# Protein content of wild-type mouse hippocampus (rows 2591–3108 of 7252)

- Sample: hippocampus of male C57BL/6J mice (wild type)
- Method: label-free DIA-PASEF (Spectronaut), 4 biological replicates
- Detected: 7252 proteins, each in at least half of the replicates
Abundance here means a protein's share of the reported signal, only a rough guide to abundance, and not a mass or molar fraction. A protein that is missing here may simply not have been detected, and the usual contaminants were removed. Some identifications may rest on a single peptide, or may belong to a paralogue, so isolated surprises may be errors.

| rank | symbol | amount (ppm) |
| --- | --- | --- |
| 2591 | Isy1 | 42 |
| 2592 | Scrn3 | 42 |
| 2593 | Tsfm | 42 |
| 2594 | Pef1 | 42 |
| 2595 | Exoc1 | 42 |
| 2596 | Spred1 | 42 |
| 2597 | Srp54 | 42 |
| 2598 | Adcy3 | 42 |
| 2599 | Llgl1 | 42 |
| 2600 | Psd | 42 |
| 2601 | Tspan7 | 42 |
| 2602 | Fgg | 42 |
| 2603 | Rpl26 | 42 |
| 2604 | Urod | 42 |
| 2605 | Cnih4 | 42 |
| 2606 | Ggt7 | 42 |
| 2607 | Plcl2 | 42 |
| 2608 | Snrnp70 | 42 |
| 2609 | Vps28 | 42 |
| 2610 | Prkaa2 | 42 |
| 2611 | Galk1 | 42 |
| 2612 | Aimp1 | 42 |
| 2613 | Actr5 | 42 |
| 2614 | Prpsap1 | 42 |
| 2615 | Ciapin1 | 42 |
| 2616 | Btf3l4 | 42 |
| 2617 | Pum2 | 42 |
| 2618 | Trappc4 | 42 |
| 2619 | Cisd3 | 42 |
| 2620 | Isca2 | 42 |
| 2621 | Sar1b | 42 |
| 2622 | Pcdhgc5 | 42 |
| 2623 | Ankrd34a | 42 |
| 2624 | Rab33b | 42 |
| 2625 | Rbp1 | 42 |
| 2626 | Smim8 | 42 |
| 2627 | Vcpip1 | 42 |
| 2628 | Elavl3 | 42 |
| 2629 | Sf3b1 | 42 |
| 2630 | Pitpnb | 42 |
| 2631 | Abhd17a | 42 |
| 2632 | Rraga | 42 |
| 2633 | Slc9a1 | 42 |
| 2634 | Emc2 | 42 |
| 2635 | Purg | 42 |
| 2636 | Xlr5c | 42 |
| 2637 | Tmem14c | 42 |
| 2638 | Yipf4 | 42 |
| 2639 | Bcat2 | 42 |
| 2640 | Hdlbp | 42 |
| 2641 | Seh1l | 41 |
| 2642 | Nudt5 | 41 |
| 2643 | Cops9 | 41 |
| 2644 | Pacs2 | 41 |
| 2645 | Exoc6b | 41 |
| 2646 | Sra1 | 41 |
| 2647 | Tprkb | 41 |
| 2648 | Slc23a2 | 41 |
| 2649 | Ntrk2 | 41 |
| 2650 | Thnsl2 | 41 |
| 2651 | Cit | 41 |
| 2652 | Fah | 41 |
| 2653 | Cpsf6 | 41 |
| 2654 | Pigk | 41 |
| 2655 | Dock4 | 41 |
| 2656 | Cmas | 41 |
| 2657 | Cdk16 | 41 |
| 2658 | Rpp25 | 41 |
| 2659 | Stk24 | 41 |
| 2660 | Aamdc | 41 |
| 2661 | Pabpc4 | 41 |
| 2662 | Thsd7a | 41 |
| 2663 | Fmr1 | 41 |
| 2664 | Pigs | 41 |
| 2665 | Dap3 | 41 |
| 2666 | Larp1 | 41 |
| 2667 | Maip1 | 41 |
| 2668 | St6galnac5 | 41 |
| 2669 | Scoc | 41 |
| 2670 | Ddhd1 | 41 |
| 2671 | Rnmt | 41 |
| 2672 | Bcl11a | 41 |
| 2673 | Kctd10 | 41 |
| 2674 | Tbc1d17 | 41 |
| 2675 | Lmo7 | 41 |
| 2676 | Sumf1 | 41 |
| 2677 | Gmds | 41 |
| 2678 | Crocc | 41 |
| 2679 | Msmo1 | 41 |
| 2680 | Itgav | 41 |
| 2681 | Xkr4 | 41 |
| 2682 | Tnks1bp1 | 41 |
| 2683 | Q91V76 | 41 |
| 2684 | Cnih3 | 41 |
| 2685 | Gcdh | 41 |
| 2686 | Nova2 | 41 |
| 2687 | Get4 | 41 |
| 2688 | Dhrs7b | 41 |
| 2689 | Ptgr3 | 41 |
| 2690 | Sqor | 41 |
| 2691 | Nrdc | 41 |
| 2692 | Paox | 41 |
| 2693 | Sec61g | 41 |
| 2694 | Edf1 | 41 |
| 2695 | Ddx19a | 41 |
| 2696 | Ccdc6 | 41 |
| 2697 | Pbxip1 | 41 |
| 2698 | Creld1 | 41 |
| 2699 | Tsnax | 41 |
| 2700 | Washc5 | 41 |
| 2701 | Rcc2 | 41 |
| 2702 | Csnk1g2 | 41 |
| 2703 | Gabbr1 | 41 |
| 2704 | Sf3a1 | 40 |
| 2705 | Ptn | 40 |
| 2706 | Rac2 | 40 |
| 2707 | Bcar1 | 40 |
| 2708 | Elfn1 | 40 |
| 2709 | Coq5 | 40 |
| 2710 | Ermp1 | 40 |
| 2711 | Tubg1 | 40 |
| 2712 | Cd2bp2 | 40 |
| 2713 | Fam114a2 | 40 |
| 2714 | Ndufaf1 | 40 |
| 2715 | Timm8b | 40 |
| 2716 | Ppih | 40 |
| 2717 | Gfm1 | 40 |
| 2718 | Sgsh | 40 |
| 2719 | Aplp2 | 40 |
| 2720 | Adi1 | 40 |
| 2721 | Gid8 | 40 |
| 2722 | Clns1a | 40 |
| 2723 | Prex1 | 40 |
| 2724 | Cyp2d22 | 40 |
| 2725 | Puf60 | 40 |
| 2726 | Umps | 40 |
| 2727 | Ptcd3 | 40 |
| 2728 | Efnb3 | 40 |
| 2729 | Dcaf7 | 40 |
| 2730 | Creb1 | 40 |
| 2731 | Eif4g2 | 40 |
| 2732 | Mrtfb | 40 |
| 2733 | Cox7a2l | 40 |
| 2734 | Phospho1 | 40 |
| 2735 | Cpt2 | 40 |
| 2736 | Mrps14 | 40 |
| 2737 | Anp32e | 40 |
| 2738 | Oxsm | 40 |
| 2739 | Lyplal1 | 40 |
| 2740 | Tmem119 | 40 |
| 2741 | Aplp1 | 40 |
| 2742 | Lclat1 | 40 |
| 2743 | Srp9 | 40 |
| 2744 | Znf428 | 40 |
| 2745 | D430041D05Rik | 40 |
| 2746 | Atp2c1 | 40 |
| 2747 | Aprt | 40 |
| 2748 | Fgf12 | 40 |
| 2749 | Lcp1 | 40 |
| 2750 | Coq8a | 40 |
| 2751 | Acp2 | 40 |
| 2752 | Pcbp3 | 40 |
| 2753 | Txnrd2 | 40 |
| 2754 | Ndufaf4 | 40 |
| 2755 | Trio | 40 |
| 2756 | Armc10 | 40 |
| 2757 | Erg28 | 40 |
| 2758 | Exoc8 | 40 |
| 2759 | Mmab | 40 |
| 2760 | Abhd4 | 40 |
| 2761 | Emb | 40 |
| 2762 | Elmod1 | 40 |
| 2763 | Fibcd1 | 40 |
| 2764 | Dnajb6 | 40 |
| 2765 | Pick1 | 40 |
| 2766 | Mrps28 | 40 |
| 2767 | Cmbl | 40 |
| 2768 | Trappc13 | 40 |
| 2769 | Rtn4rl2 | 40 |
| 2770 | Stat1 | 40 |
| 2771 | Atg5 | 39 |
| 2772 | Plch2 | 39 |
| 2773 | Acap2 | 39 |
| 2774 | Ppp1r12a | 39 |
| 2775 | Rsu1 | 39 |
| 2776 | Reps1 | 39 |
| 2777 | Celf4 | 39 |
| 2778 | Cyld | 39 |
| 2779 | Cmpk2 | 39 |
| 2780 | Capn1 | 39 |
| 2781 | Adcy5 | 39 |
| 2782 | Mrpl39 | 39 |
| 2783 | Smarcc2 | 39 |
| 2784 | Sh2b1 | 39 |
| 2785 | Slc25a25 | 39 |
| 2786 | Cdip1 | 39 |
| 2787 | Fhl2 | 39 |
| 2788 | Aldh9a1 | 39 |
| 2789 | Umad1 | 39 |
| 2790 | Kcnj6 | 39 |
| 2791 | Slc7a5 | 39 |
| 2792 | Hacd2 | 39 |
| 2793 | Plxnb2 | 39 |
| 2794 | Pltp | 39 |
| 2795 | Ephx2 | 39 |
| 2796 | Vgf | 39 |
| 2797 | Tuba1c | 39 |
| 2798 | Vps25 | 39 |
| 2799 | Stt3b | 39 |
| 2800 | Aspscr1 | 39 |
| 2801 | Kif3a | 39 |
| 2802 | Bid | 39 |
| 2803 | Chmp2a | 39 |
| 2804 | Dgkh | 39 |
| 2805 | Ftl1 | 39 |
| 2806 | Psmb7 | 39 |
| 2807 | Kcnip4 | 39 |
| 2808 | Mlycd | 39 |
| 2809 | Fbxo41 | 39 |
| 2810 | Usp7 | 39 |
| 2811 | Dpp8 | 39 |
| 2812 | Rln3 | 39 |
| 2813 | Asap1 | 39 |
| 2814 | Tnc | 39 |
| 2815 | Rgs14 | 39 |
| 2816 | Haghl | 39 |
| 2817 | Naa10 | 39 |
| 2818 | Dglucy | 39 |
| 2819 | Sbf2 | 39 |
| 2820 | Cbl | 39 |
| 2821 | Lin7b | 39 |
| 2822 | Rps6kb1 | 39 |
| 2823 | Adgrb1 | 39 |
| 2824 | Agrn | 38 |
| 2825 | Snrpe | 38 |
| 2826 | Stx16 | 38 |
| 2827 | Gm43738 | 38 |
| 2828 | Mcrip1 | 38 |
| 2829 | Txndc5 | 38 |
| 2830 | Rbm39 | 38 |
| 2831 | Nid1 | 38 |
| 2832 | Hectd4 | 38 |
| 2833 | Glrx2 | 38 |
| 2834 | Marchf5 | 38 |
| 2835 | Rabep1 | 38 |
| 2836 | Scrg1 | 38 |
| 2837 | Atpif1 | 38 |
| 2838 | Acads | 38 |
| 2839 | Rptor | 38 |
| 2840 | Raf1 | 38 |
| 2841 | Rabl3 | 38 |
| 2842 | Hccs | 38 |
| 2843 | Pgpep1 | 38 |
| 2844 | Abcb1a | 38 |
| 2845 | Suox | 38 |
| 2846 | Srsf5 | 38 |
| 2847 | Akap5 | 38 |
| 2848 | Atxn2 | 38 |
| 2849 | Bckdhb | 38 |
| 2850 | Glg1 | 38 |
| 2851 | Slc16a1 | 38 |
| 2852 | Mthfd1l | 38 |
| 2853 | Akt1 | 38 |
| 2854 | Rab27b | 38 |
| 2855 | Snx5 | 38 |
| 2856 | Slc4a3 | 38 |
| 2857 | Igsf9b | 38 |
| 2858 | Trp53i11 | 38 |
| 2859 | Armc6 | 38 |
| 2860 | Doc2a | 38 |
| 2861 | Chchd7 | 38 |
| 2862 | Man2c1 | 38 |
| 2863 | Rmdn3 | 38 |
| 2864 | Gabarapl1 | 38 |
| 2865 | Gtpbp1 | 38 |
| 2866 | Cul1 | 38 |
| 2867 | Alpl | 38 |
| 2868 | Psmb10 | 38 |
| 2869 | C4b | 38 |
| 2870 | Ttl | 38 |
| 2871 | Rdh11 | 38 |
| 2872 | Mrpl53 | 38 |
| 2873 | Comtd1 | 38 |
| 2874 | Prdx6b | 38 |
| 2875 | Gamt | 38 |
| 2876 | Adgrb3 | 38 |
| 2877 | Ccdc93 | 38 |
| 2878 | Eif3j1/Eif3j2 | 38 |
| 2879 | Fbxo21 | 38 |
| 2880 | Cd44 | 38 |
| 2881 | Map2k6 | 38 |
| 2882 | Rbbp7 | 38 |
| 2883 | Syt7 | 38 |
| 2884 | Pmpcb | 37 |
| 2885 | Nubpl | 37 |
| 2886 | Eef1e1 | 37 |
| 2887 | Nid2 | 37 |
| 2888 | Pmpca | 37 |
| 2889 | Daam1 | 37 |
| 2890 | Slc24a2 | 37 |
| 2891 | Dtymk | 37 |
| 2892 | Cdh11 | 37 |
| 2893 | Rab24 | 37 |
| 2894 | Emc8 | 37 |
| 2895 | Flna | 37 |
| 2896 | Gga1 | 37 |
| 2897 | Anln | 37 |
| 2898 | Clstn1 | 37 |
| 2899 | Coq7 | 37 |
| 2900 | Kcnk1 | 37 |
| 2901 | Fgb | 37 |
| 2902 | Ppp6r3 | 37 |
| 2903 | Dynlt3 | 37 |
| 2904 | Commd1 | 37 |
| 2905 | Slc22a23 | 37 |
| 2906 | Bmerb1 | 37 |
| 2907 | Itm2c | 37 |
| 2908 | Taok1 | 37 |
| 2909 | Gemin5 | 37 |
| 2910 | Sord | 37 |
| 2911 | Nectin1 | 37 |
| 2912 | Ppfia4 | 37 |
| 2913 | Mcoln1 | 37 |
| 2914 | Mrps17 | 37 |
| 2915 | Smarce1 | 37 |
| 2916 | Nudt2 | 37 |
| 2917 | Fsd1l | 37 |
| 2918 | Fermt2 | 37 |
| 2919 | Kif5a | 37 |
| 2920 | Cbx5 | 37 |
| 2921 | Rab22a | 37 |
| 2922 | Them4 | 37 |
| 2923 | Prpf8 | 37 |
| 2924 | Smu1 | 37 |
| 2925 | Mars | 37 |
| 2926 | Arl15 | 37 |
| 2927 | Adam10 | 37 |
| 2928 | Ano10 | 37 |
| 2929 | Srp72 | 37 |
| 2930 | Nsmf | 37 |
| 2931 | Mrpl17 | 37 |
| 2932 | Pde1c | 37 |
| 2933 | Gyg | 37 |
| 2934 | Rragc | 37 |
| 2935 | Gpt2 | 37 |
| 2936 | Pts | 37 |
| 2937 | Comt | 37 |
| 2938 | Gmppb | 37 |
| 2939 | Commd2 | 37 |
| 2940 | Ubfd1 | 37 |
| 2941 | Thrap3 | 37 |
| 2942 | Sf3b4 | 36 |
| 2943 | Elp3 | 36 |
| 2944 | Ap1s2 | 36 |
| 2945 | Selenow | 36 |
| 2946 | Abcf1 | 36 |
| 2947 | Hmgcl | 36 |
| 2948 | Ift22 | 36 |
| 2949 | Snrpc | 36 |
| 2950 | Htra2 | 36 |
| 2951 | Mrpl58 | 36 |
| 2952 | Ube2r2 | 36 |
| 2953 | Snx15 | 36 |
| 2954 | Taco1 | 36 |
| 2955 | Nln | 36 |
| 2956 | Zc3h15 | 36 |
| 2957 | Rundc3b | 36 |
| 2958 | Gaa | 36 |
| 2959 | Rab9a | 36 |
| 2960 | Acbd3 | 36 |
| 2961 | Arf4 | 36 |
| 2962 | Rwdd1 | 36 |
| 2963 | Rpl18 | 36 |
| 2964 | Naprt | 36 |
| 2965 | Plcg1 | 36 |
| 2966 | Pex5 | 36 |
| 2967 | Vps36 | 36 |
| 2968 | Csnk1a1 | 36 |
| 2969 | Bpnt2 | 36 |
| 2970 | Nrxn2 | 36 |
| 2971 | Mydgf | 36 |
| 2972 | Eea1 | 36 |
| 2973 | Txndc12 | 36 |
| 2974 | Slc30a9 | 36 |
| 2975 | Tppp3 | 36 |
| 2976 | Mboat7 | 36 |
| 2977 | Copb1 | 36 |
| 2978 | Frmpd3 | 36 |
| 2979 | Slc14a1 | 36 |
| 2980 | Bag3 | 36 |
| 2981 | Gbe1 | 36 |
| 2982 | Btbd8 | 36 |
| 2983 | Ddx42 | 36 |
| 2984 | Ecpas | 36 |
| 2985 | Supv3l1 | 36 |
| 2986 | Mrps22 | 36 |
| 2987 | Ube2q1 | 36 |
| 2988 | Ciao2b | 36 |
| 2989 | Clic1 | 36 |
| 2990 | Nudt16 | 36 |
| 2991 | Fxr2 | 36 |
| 2992 | Gjc3 | 36 |
| 2993 | Carm1 | 36 |
| 2994 | Gpc5 | 36 |
| 2995 | Cpt1c | 36 |
| 2996 | Dis3 | 36 |
| 2997 | Rab12 | 36 |
| 2998 | Sema7a | 36 |
| 2999 | Sec23b | 36 |
| 3000 | Them6 | 36 |
| 3001 | Pqbp1 | 36 |
| 3002 | Ttc19 | 36 |
| 3003 | Mical1 | 35 |
| 3004 | Emc7 | 35 |
| 3005 | 0610009B22Rik | 35 |
| 3006 | Fnbp1l | 35 |
| 3007 | Pdcd4 | 35 |
| 3008 | Nck2 | 35 |
| 3009 | Fmnl1 | 35 |
| 3010 | Pkia | 35 |
| 3011 | Synj2bp | 35 |
| 3012 | Aamp | 35 |
| 3013 | Dnajc7 | 35 |
| 3014 | Stoml2 | 35 |
| 3015 | Gtf2i | 35 |
| 3016 | Traf3 | 35 |
| 3017 | Wdr20 | 35 |
| 3018 | Dync1li2 | 35 |
| 3019 | Amdhd2 | 35 |
| 3020 | Q8K207 | 35 |
| 3021 | Ube2d1 | 35 |
| 3022 | Slc16a2 | 35 |
| 3023 | Aldh3b1 | 35 |
| 3024 | Ccdc124 | 35 |
| 3025 | Shfl | 35 |
| 3026 | Stxbp6 | 35 |
| 3027 | Myl9 | 35 |
| 3028 | Slc25a20 | 35 |
| 3029 | Dgki | 35 |
| 3030 | Micall1 | 35 |
| 3031 | Ccz1 | 35 |
| 3032 | Eif2b5 | 35 |
| 3033 | Tmem120a | 35 |
| 3034 | Eny2 | 35 |
| 3035 | Shisa9 | 35 |
| 3036 | Msrb2 | 35 |
| 3037 | Arhgap21 | 35 |
| 3038 | Rapgefl1 | 35 |
| 3039 | Pals1 | 35 |
| 3040 | Jakmip2 | 35 |
| 3041 | Adss1 | 35 |
| 3042 | Rem2 | 35 |
| 3043 | Arhgef1 | 35 |
| 3044 | Nol3 | 35 |
| 3045 | Ddx21 | 35 |
| 3046 | Dpp9 | 35 |
| 3047 | Snrnp40 | 35 |
| 3048 | Dguok | 35 |
| 3049 | U2surp | 35 |
| 3050 | Kalrn | 35 |
| 3051 | Gosr1 | 35 |
| 3052 | Miga2 | 35 |
| 3053 | Srrt | 35 |
| 3054 | Foxk1 | 35 |
| 3055 | Tmem178a | 35 |
| 3056 | Ccdc177 | 35 |
| 3057 | Nkiras1 | 35 |
| 3058 | Mgst1 | 35 |
| 3059 | Cpox | 35 |
| 3060 | Ipo4 | 35 |
| 3061 | Cmip | 35 |
| 3062 | Wdr41 | 35 |
| 3063 | Slc4a7 | 35 |
| 3064 | Trim32 | 35 |
| 3065 | Txn2 | 35 |
| 3066 | Cpne3 | 35 |
| 3067 | Tcerg1 | 35 |
| 3068 | Nhlrc2 | 35 |
| 3069 | Tcp11l1 | 35 |
| 3070 | Cx3cl1 | 35 |
| 3071 | Wipi2 | 35 |
| 3072 | Uba6 | 35 |
| 3073 | Becn1 | 35 |
| 3074 | Dlgap2 | 35 |
| 3075 | Tmem50b | 35 |
| 3076 | Apba1 | 35 |
| 3077 | Ggct | 34 |
| 3078 | Ric8a | 34 |
| 3079 | Snap29 | 34 |
| 3080 | Acbd5 | 34 |
| 3081 | Fam171a2 | 34 |
| 3082 | Igsf21 | 34 |
| 3083 | Uba5 | 34 |
| 3084 | Adgrl3 | 34 |
| 3085 | Sf3b5 | 34 |
| 3086 | Adgrg1 | 34 |
| 3087 | Afdn | 34 |
| 3088 | Csdc2 | 34 |
| 3089 | Cavin1 | 34 |
| 3090 | Slc20a1 | 34 |
| 3091 | Glmp | 34 |
| 3092 | Tmod1 | 34 |
| 3093 | Srpk2 | 34 |
| 3094 | Selenot | 34 |
| 3095 | Lgi3 | 34 |
| 3096 | Zbtb18 | 34 |
| 3097 | Eps8 | 34 |
| 3098 | Wipf2 | 34 |
| 3099 | Eipr1 | 34 |
| 3100 | Hcn1 | 34 |
| 3101 | Rbm14 | 34 |
| 3102 | Diaph2 | 34 |
| 3103 | Dagla | 34 |
| 3104 | Nipa1 | 34 |
| 3105 | Naa20 | 34 |
| 3106 | Enah | 34 |
| 3107 | Fam81a | 34 |
| 3108 | Dtx3 | 34 |